**Mus musculus Lysozyme-like protein 4 (Lyzl4)**

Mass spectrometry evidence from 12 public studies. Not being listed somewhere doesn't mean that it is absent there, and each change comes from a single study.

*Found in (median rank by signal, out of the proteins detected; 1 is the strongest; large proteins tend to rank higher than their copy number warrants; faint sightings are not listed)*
* sperm	#160 of 4200 (3 studies, 130 to 510)
* round spermatids	#2600 of 6100 (2 studies, 910 to 4300)
* epididymal white adipose tissue	#2400 of 4400 (1 study)
* testis	#2800 of 5100 (4 studies, 2100 to 3300)

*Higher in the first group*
* round spermatids vs late diplotene spermatocytes, in sorted male germ cells from mouse testis: quantified only in Round spermatids (n=3)

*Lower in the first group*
* Tmem232 knockout vs wild type, in sperm from the cauda epididymis of 8-week-old male mice: 2.4x (n=3)
* NHWD870 (4 mg/kg, 3 weeks) vs untreated, in testis of six-week-old male C57 mice: 1.9x (n=3)